Phosphatase IMPL1, chloroplastic (IMPL1) in Arabidopsis thaliana

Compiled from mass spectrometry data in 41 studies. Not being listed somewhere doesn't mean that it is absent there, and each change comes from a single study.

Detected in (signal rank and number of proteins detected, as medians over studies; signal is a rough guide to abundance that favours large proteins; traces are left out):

leaf: rank 740 of 2900 (10 studies, middle half 630 to 980)
cultured cells: rank 1000 of 3500 (1 study)
leaf epidermis (Arabidopsis thaliana with Fusarium graminearum): rank 1200 of 3600 (1 study)
cell suspension culture: rank 1500 of 4800 (1 study)
leaf epidermis: rank 1400 of 3700 (1 study)
seedling: rank 1700 of 4500 (14 studies, middle half 1400 to 1900)
whole plant: rank 1800 of 4800 (4 studies, 740 to 3000)
rosette: rank 1500 of 3100 (4 studies, 550 to 2600)
shoot: rank 1800 of 4100 (4 studies, 1400 to 2600)
seed: rank 3500 of 7800 (1 study)

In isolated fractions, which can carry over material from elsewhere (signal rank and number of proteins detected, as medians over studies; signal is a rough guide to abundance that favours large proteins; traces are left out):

cell suspension culture, soluble fraction: rank 800 of 6000 (1 study)
leaf, apoplastic fluid: rank 390 of 1300 (1 study)

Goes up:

whole seedlings of Arabidopsis thaliana Col-0 grown 3 days in the dark | 24 h white light vs 0 h (etiolated) | 2.9× (n=3)
whole seedlings of Arabidopsis thaliana Col-0 grown 3 days in the dark | 48 h white light vs 0 h (etiolated) | 3.6× (n=3)
whole seedlings of Arabidopsis thaliana Col-0 grown 3 days in the dark | 72 h white light vs 0 h (etiolated) | 5.1× (n=3)
whole seedlings of Arabidopsis thaliana Col-0 grown 3 days in the dark | 96 h white light vs 0 h (etiolated) | 4.7× (n=3)

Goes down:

leaves of 28-day-old Arabidopsis thaliana plants | pNHP1 line vs wild type | 1.7× (n=3)
leaves of 28-day-old Arabidopsis thaliana plants | pNHP2 line vs wild type | 1.6× (n=3)
whole Arabidopsis thaliana plants | var1-1 mutant vs wild type, under cold stress at 12 °C | 2.2× (n=3)
shoots of 14-day-old Arabidopsis thaliana seedlings grown on MS Gelzan plates | proUBQ10::sfGFP-MfnG (OMY-producing) vs wild type | 1.7× (n=3)